Daphnia magna APZ42_011061 Myosin essential light chain

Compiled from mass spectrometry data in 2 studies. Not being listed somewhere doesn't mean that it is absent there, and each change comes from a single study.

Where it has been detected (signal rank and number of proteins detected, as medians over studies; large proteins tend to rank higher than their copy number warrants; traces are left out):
  whole body [rank 27 of 4400 (1 study)]
  whole organism [rank 44 of 2300 (1 study)]
  gut [rank 210 of 5000 (1 study)]